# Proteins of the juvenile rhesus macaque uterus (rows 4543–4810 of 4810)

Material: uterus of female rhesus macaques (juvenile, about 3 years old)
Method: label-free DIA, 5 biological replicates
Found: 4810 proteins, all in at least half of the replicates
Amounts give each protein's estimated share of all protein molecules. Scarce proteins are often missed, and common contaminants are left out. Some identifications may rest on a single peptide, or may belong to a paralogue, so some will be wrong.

Gene or accession	Protein	Share (ppm)	Seen in
OCRL	Inositol polyphosphate 5-phosphatase OCRL	2.2	3/5
OGFR	Opioid growth factor receptor	2.2	3/5
STK39	non-specific serine/threonine protein kinase	2.2	3/5
CPN2	Carboxypeptidase N subunit 2	2.2	3/5
GNAZ	Guanine nucleotide-binding protein G(z) subunit alpha	2.2	3/5
ANTXR1	Anthrax toxin receptor 1	2.2	3/5
ARHGAP6	Rho GTPase activating protein 6	2.2	3/5
EGK_03648	Letm1 RBD domain-containing protein	2.2	3/5
PRKAB1	5'-AMP-activated protein kinase subunit beta-1	2.2	3/5
MED30	Mediator of RNA polymerase II transcription subunit 30	2.2	4/5
EGK_13433	Protein sidekick-1	2.2	3/5
RASA4	Ras GTPase-activating protein 4 isoform 1	2.1	3/5
A0A1D5RGF6		2.1	3/5
ZNF503	Zinc finger protein 503	2.1	3/5
AP4S1	AP complex subunit sigma	2.1	4/5
MRPL14	Large ribosomal subunit protein uL14m	2.1	3/5
AKAP13	A-kinase anchor protein 13	2.1	5/5
EGK_18505	Serpin domain-containing protein	2.1	4/5
USP15	Ubiquitin carboxyl-terminal hydrolase	2.1	3/5
RFC3	Replication factor C subunit 3	2.1	3/5
GEM	GTP-binding protein	2.1	3/5
ADAM17	Disintegrin and metalloproteinase domain-containing protein 17	2.1	3/5
DHX38	RNA helicase	2.1	5/5
SLC26A2	Sulfate transporter	2.1	3/5
F7DIK0		2.1	3/5
EGK_05234	Cytochrome P450 family 1 subfamily B member 1	2.1	3/5
EMC7	Endoplasmic reticulum membrane protein complex subunit 7	2.1	3/5
RNF40	E3 ubiquitin protein ligase	2.1	3/5
VPS37B	VPS37B subunit of ESCRT-I	2.1	3/5
SFSWAP	Splicing factor SWAP	2.1	3/5
A0A1D5RIV1		2.1	3/5
IKBIP	Inhibitor of nuclear factor kappa-B kinase-interacting protein isoform 2	2.1	3/5
EXTL3	Exostosin-like 3	2.1	3/5
ALG2	Alpha-1,3/1,6-mannosyltransferase ALG2	2.1	3/5
SRGAP2	SLIT-ROBO Rho GTPase-activating protein 2	2.1	4/5
Mamu-DPA1	MHC class II antigen	2.1	3/5
NR2C2AP	Nuclear receptor 2C2-associated protein	2.1	4/5
FBXL20	F-box/LRR-repeat protein 2	2.1	3/5
WDR36	WD repeat domain 36	2.1	3/5
NHEJ1	Non-homologous end-joining factor 1	2.1	3/5
SEMA4D	Semaphorin-4D	2.1	3/5
SELP	L-selectin	2.1	3/5
TTC28	Tetratricopeptide repeat protein 28	2.1	4/5
YPEL5	Protein yippee-like	2	3/5
FLAD1	FAD synthase	2	3/5
EGK_03717	Cyclic AMP-dependent transcription factor ATF-7	2	3/5
EGK_16896	Cell division cycle protein 23 homolog	2	3/5
AGAP3	ArfGAP with GTPase domain, ankyrin repeat and PH domain 3	2	3/5
COL8A1	Collagen type VIII alpha 1 chain	2	3/5
FAM120B	Constitutive coactivator of peroxisome proliferator-activated receptor gamma	2	3/5
NAA25	N-alpha-acetyltransferase 25, NatB auxiliary subunit	2	3/5
A0A1D5RE25		2	3/5
F7GRE8		2	3/5
DCP1B	5'-(N(7)-methylguanosine 5'-triphospho)-[mRNA] hydrolase	2	3/5
RASA3	Ras GTPase-activating protein 3	2	4/5
TRIM27	Zinc finger protein RFP	2	3/5
RPAP3	RNA polymerase II-associated protein 3	2	4/5
EIF4EBP3	Eukaryotic translation initiation factor 4E binding protein 3	2	3/5
EXOC5	Exocyst complex component 5	2	3/5
ATP13A1	Endoplasmic reticulum transmembrane helix translocase	2	3/5
ERMP1	Endoplasmic reticulum metallopeptidase 1	2	3/5
CDC26	Anaphase-promoting complex subunit CDC26	2	3/5
JAK1	Tyrosine-protein kinase	2	3/5
EGK_04344	Acetoacetyl-CoA synthetase	2	3/5
ZNRD2	Sjoegren syndrome/scleroderma autoantigen 1	2	3/5
PHF1	PHD finger protein 1	1.9	3/5
CLCC1	Chloride channel CLIC-like protein 1	1.9	3/5
F7GYD1		1.9	4/5
CNNM3	Metal transporter	1.9	4/5
PRC1	Vacuolar protein sorting-associated protein 33B	1.9	3/5
NDUFB7	NADH dehydrogenase [ubiquinone] 1 beta subcomplex subunit 7	1.9	3/5
EGK_16444	Tetratricopeptide repeat protein 33	1.9	3/5
SH3BP1	SH3 domain binding protein 1	1.9	3/5
TMEM126A	Transmembrane protein 126A	1.9	4/5
A0A1D5QLH8		1.9	3/5
RIOX1	Bifunctional lysine-specific demethylase and histidyl-hydroxylase	1.9	3/5
HYPK	Huntingtin interacting protein K	1.9	3/5
EGK_20030	Transcription initiation factor TFIID subunit 5	1.9	3/5
PDCL	Phosducin-like protein	1.9	3/5
FGD5	FYVE, RhoGEF and PH domain containing 5	1.9	3/5
F7GWN5		1.9	3/5
VPRBP	DDB1- and CUL4-associated factor 1	1.9	3/5
GBF1	Golgi-specific brefeldin A-resistance guanine nucleotide exchange factor 1	1.9	3/5
RALGAPA1	Ral GTPase activating protein catalytic subunit alpha 1	1.9	3/5
TASOR	Transcription activation suppressor	1.9	3/5
SETD3	protein-histidine N-methyltransferase	1.9	3/5
PUS1	Pseudouridylate synthase 1 homolog	1.9	3/5
ZMYND8	Zinc finger MYND-type containing 8	1.9	3/5
PLA2G4A	Phospholipase A2	1.9	3/5
CCDC47	PAT complex subunit CCDC47	1.8	3/5
KCNAB2	Voltage-gated potassium channel subunit beta-2	1.8	3/5
GCLM	Glutamate--cysteine ligase regulatory subunit	1.8	3/5
ATRN	Attractin	1.8	3/5
F7GYP6		1.8	3/5
WDR54	WD repeat domain 54	1.8	3/5
A0A1D5Q7T8		1.8	3/5
UBA7	Ubiquitin-like modifier-activating enzyme 7	1.8	3/5
MCM2	DNA replication licensing factor MCM2	1.8	3/5
EGK_19349	Plectin	1.8	3/5
NCOA7	Nuclear receptor coactivator 7	1.8	3/5
RGS6	Regulator of G protein signaling 6	1.8	3/5
CHL1	Neural cell adhesion molecule L1-like protein	1.8	3/5
A0A0H4LDQ5	Immunglobulin light chain variable region	1.8	3/5
A0A1D5R6Y9		1.8	3/5
F7GHV7		1.8	3/5
PANK2	pantothenate kinase	1.8	3/5
GLE1	mRNA export factor GLE1	1.8	3/5
ANKRD13A	Ankyrin repeat domain-containing protein 13A	1.8	3/5
F7GKC7		1.8	3/5
VIRMA	Vir like m6A methyltransferase associated	1.8	3/5
GABARAPL2	Gamma-aminobutyric acid receptor-associated protein-like 2	1.8	4/5
TBK1	Serine/threonine-protein kinase TBK1	1.8	3/5
A0A1D5QZ64		1.7	3/5
KATNB1	Katanin p80 WD40 repeat-containing subunit B1	1.7	3/5
DIDO1	Death-inducer obliterator 1	1.7	3/5
NPNT	Nephronectin	1.7	3/5
F6ZWZ7		1.7	3/5
SLC25A40	Mitochondrial glutathione transporter SLC25A40	1.7	3/5
MCUR1	Mitochondrial calcium uniporter regulator 1	1.7	3/5
EGK_11346	Golgin B1	1.7	3/5
VCPIP1	ubiquitinyl hydrolase 1	1.7	3/5
EGK_05038	Cleavage and polyadenylation specificity factor subunit 3	1.7	3/5
PIK3R4	Phosphoinositide 3-kinase regulatory subunit 4	1.7	4/5
SHROOM2	Shroom family member 2	1.7	3/5
GOLGA7	Golgin subfamily A member 7	1.7	3/5
F7H5T4		1.7	4/5
MAD2L1BP	MAD2L1 binding protein	1.7	3/5
COMMD5	COMM domain-containing protein 5	1.7	3/5
VWA8	von Willebrand factor A domain-containing protein 8	1.7	3/5
F7GBC7		1.7	3/5
ARHGEF12	Rho guanine nucleotide exchange factor 12	1.7	3/5
SBF2	SET binding factor 2	1.7	3/5
F7H1Q7		1.7	3/5
PUS7	Pseudouridylate synthase 7 homolog	1.6	3/5
TRMT1	tRNA (guanine(26)-N(2))-dimethyltransferase	1.6	3/5
A0A1D5Q6E6		1.6	3/5
FTSJ3	pre-rRNA processing protein FTSJ3	1.6	3/5
A0A1D5RHG6		1.6	3/5
EGK_05113	Nuclear receptor coactivator	1.6	3/5
TERF2	Telomeric repeat-binding factor 2	1.6	3/5
PIP5K1C	Phosphatidylinositol-4-phosphate 5-kinase type 1 gamma	1.6	3/5
EGK_09066	N-sulfoglucosamine sulfohydrolase	1.6	3/5
ARHGAP42	Rho GTPase-activating protein 42	1.6	3/5
ATXN3	ubiquitinyl hydrolase 1	1.6	3/5
A0A1D5QFW4		1.6	3/5
F7HSK3		1.6	3/5
CCDC51	Coiled-coil domain containing 51	1.6	3/5
F6SC78		1.6	3/5
EGK_16258	Aspartylglucosaminidase	1.5	3/5
GOLT1B	Golgi transport 1B	1.5	3/5
DNAJB6	DnaJ heat shock protein family (Hsp40) member B6	1.5	3/5
EGK_16655	DNA repair protein XRCC4	1.5	3/5
YIPF3	Protein YIPF3	1.5	3/5
A0A1D5QKB6		1.5	3/5
EGK_07229	Dopamine beta-hydroxylase	1.5	3/5
HAMP	Hepcidin antimicrobial peptide	1.5	3/5
HECTD1	E3 ubiquitin-protein ligase	1.5	3/5
EXOC6	Exocyst complex component	1.5	3/5
GLMN	Glomulin, FKBP associated protein	1.5	3/5
RTL10	G protein subunit beta 1 like	1.5	3/5
FAM127A	Family with sequence similarity 127, member A	1.5	3/5
WDR70	WD repeat-containing protein 70	1.5	3/5
LPCAT1	Lysophosphatidylcholine acyltransferase 1	1.5	3/5
PDE1C	Phosphodiesterase	1.5	3/5
EGK_12662	HIRA-interacting protein 3	1.5	3/5
EGK_21105	V-type proton ATPase subunit S1	1.5	3/5
SH3BP5	SH3 domain-binding protein 5	1.5	4/5
MEST	Mesoderm specific transcript	1.5	3/5
DOCK5	Dedicator of cytokinesis 5	1.5	3/5
MDM1	Nuclear protein MDM1	1.5	3/5
PUM3	Pumilio homolog 3	1.4	3/5
A0A1D5RCT4		1.4	3/5
BYSL	Bystin like	1.4	3/5
A0A1D5Q143		1.4	3/5
ILVBL	2-hydroxyacyl-CoA lyase 2	1.4	3/5
L3MBTL3	L3MBTL histone methyl-lysine binding protein 3	1.4	3/5
PARP9	Poly(ADP-ribose) polymerase family member 9	1.4	3/5
ERBIN	Erbin	1.4	3/5
MEAK7	MTOR-associated protein MEAK7	1.4	3/5
ABCF3	ATP binding cassette subfamily F member 3	1.4	3/5
MRPS31	Small ribosomal subunit protein mS31	1.4	3/5
CRNKL1	Crooked neck-like protein 1	1.4	3/5
UPF2	UPF2 regulator of nonsense mediated mRNA decay	1.4	3/5
SMARCD3	SWI/SNF related, matrix associated, actin dependent regulator of chromatin, subfamily d, member 3	1.4	3/5
CMPK2	UMP-CMP kinase 2, mitochondrial	1.4	3/5
ARHGEF11	Rho guanine nucleotide exchange factor 11	1.4	3/5
SMC6	Structural maintenance of chromosomes protein 6	1.4	3/5
EGK_14438	Phenylalanine--tRNA ligase, mitochondrial	1.4	3/5
CLPTM1	CLPTM1 regulator of GABA type A receptor forward trafficking	1.4	3/5
ANAPC1	Anaphase-promoting complex subunit 1	1.4	3/5
F7E1I7		1.4	3/5
NYNRIN	NYN domain and retroviral integrase containing	1.4	3/5
RFC1	Replication factor C subunit 1	1.4	3/5
GAK	Cyclin-G-associated kinase	1.4	3/5
BCAT1	Branched-chain-amino-acid aminotransferase	1.3	3/5
EGK_01587	Serine/threonine-protein kinase MRCK alpha	1.3	3/5
TRIM33	E3 ubiquitin-protein ligase TRIM33	1.3	3/5
F6WW12		1.3	3/5
EGK_05020	Peroxidasin	1.3	3/5
EGK_20229	Arylsulfatase D	1.3	3/5
XPO5	Exportin-5	1.3	3/5
RNF14	E3 ubiquitin-protein ligase RNF14	1.3	3/5
SLC27A3	long-chain-fatty-acid--CoA ligase	1.3	3/5
EGK_18416	GOLD domain-containing protein	1.3	3/5
MRPS34	28S ribosomal protein S34, mitochondrial	1.3	3/5
A0A1D5Q3X8		1.3	3/5
EGK_07223	Retinoic acid receptor RXR	1.3	3/5
NPC1	NPC intracellular cholesterol transporter 1	1.3	3/5
RAB3GAP1	Rab3 GTPase-activating protein catalytic subunit	1.3	3/5
MIOS	GATOR2 complex protein MIOS	1.2	3/5
MTMR1	phosphatidylinositol-3,5-bisphosphate 3-phosphatase	1.2	3/5
BCL2L1	Bcl-2-like protein 1	1.2	3/5
A0A1D5RHL0		1.2	3/5
SLC27A4	Arachidonate--CoA ligase	1.2	3/5
TFRC	Transferrin receptor protein 1	1.2	3/5
TTC7B	Tetratricopeptide repeat protein 7B	1.2	3/5
FKBP15	peptidylprolyl isomerase	1.2	3/5
NUP210	Nucleoporin 210	1.2	3/5
DHRS7B	Dehydrogenase/reductase SDR family member 7B	1.2	3/5
EGK_11450	tRNA (guanine(6)-N(2))-methyltransferase THUMP3	1.2	3/5
TUBB4A	Tubulin beta chain	1.2	3/5
SMG8	Nonsense-mediated mRNA decay factor SMG8	1.2	3/5
RAPGEF2	Rap guanine nucleotide exchange factor 2	1.1	3/5
PDE4D	Phosphodiesterase	1.1	3/5
LYNX1	Ly-6/neurotoxin-like protein 1	1.1	3/5
RAVER2	Ribonucleoprotein PTB-binding 1	1.1	3/5
EGK_15996	Cytochrome P450	1.1	3/5
MRPS25	Small ribosomal subunit protein mS25	1.1	3/5
F6QKR4		1.1	3/5
IGHMBP2	DNA-binding protein SMUBP-2	1.1	3/5
NBAS	NBAS subunit of NRZ tethering complex	1.1	3/5
ABCB7	Iron-sulfur clusters transporter ABCB7, mitochondrial	1.1	3/5
MED23	Mediator of RNA polymerase II transcription subunit 23	1.1	3/5
APBB1IP	Amyloid beta A4 precursor protein-binding family B member 1-interacting protein	1.1	3/5
SDF4	45 kDa calcium-binding protein	1.1	3/5
PIP4K2C	Phosphatidylinositol 5-phosphate 4-kinase type-2 gamma	1.1	3/5
GPATCH8	G-patch domain containing 8	1.1	3/5
SCFD2	Sec1 family domain containing 2	1.1	3/5
NUDT12	NAD-capped RNA hydrolase NUDT12	1.1	3/5
CHD2	Chromodomain helicase DNA binding protein 2	1	3/5
KRIT1	Krev interaction trapped protein 1	1	4/5
A0A1D5QPQ1		1	3/5
EGK_02151	ATP-binding cassette sub-family B member 10, mitochondrial	1	3/5
F6SN44		1	3/5
F6UQX2		1	3/5
ITGAM	Integrin subunit alpha M	0.97	3/5
CCDC80	Coiled-coil domain-containing protein 80	0.96	3/5
PPP6R1	Protein phosphatase 6 regulatory subunit 1	0.96	3/5
DPH1	2-(3-amino-3-carboxypropyl)histidine synthase subunit 1	0.95	3/5
PNMA1	PNMA family member 1	0.93	3/5
RASA2	Ras GTPase-activating protein 2	0.92	3/5
PHF3	PHD finger protein 3	0.89	3/5
WDR75	WD repeat-containing protein 75	0.88	3/5
GCC2	GRIP and coiled-coil domain containing 2	0.87	3/5
LGALS8	Galectin	0.86	3/5
SIL1	Nucleotide exchange factor SIL1	0.82	3/5
MED25	Mediator of RNA polymerase II transcription subunit 25	0.81	3/5
EGK_07995	Esterase OVCA2	0.76	3/5
OTUD7B	OTU domain-containing protein 7B	0.76	3/5
A0A1D5RHR8		0.71	3/5
DCP1A	5'-(N(7)-methylguanosine 5'-triphospho)-[mRNA] hydrolase	0.71	3/5
SPINDOC	Spindlin interactor and repressor of chromatin binding	0.71	3/5
CFHR2	Complement factor H related 5	0.67	3/5
EGK_12869	GTP-binding protein REM 2	0.64	3/5
SBF1	SET binding factor 1	0.63	3/5
A0A1D5RCZ4		0.52	3/5
LIPA	Lipase	0.45	3/5
ATG9A	Autophagy-related protein 9	0.42	3/5